# Large ribosomal subunit protein uL5c (RPL5), Chlamydomonas reinhardtii [CHLRE_14g621450v5]

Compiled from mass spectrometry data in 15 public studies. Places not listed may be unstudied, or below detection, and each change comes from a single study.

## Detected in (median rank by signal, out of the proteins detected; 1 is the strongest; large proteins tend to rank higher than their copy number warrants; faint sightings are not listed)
  cultured cells; #180 of 1900 (13 studies, middle half 140 to 260)

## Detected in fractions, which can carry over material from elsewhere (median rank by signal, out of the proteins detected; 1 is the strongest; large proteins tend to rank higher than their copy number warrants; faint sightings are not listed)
  cultured cells, extracellular vesicles; #260 of 1400 (1 study)
  cultured cells, thylakoids; #390 of 2200 (1 study)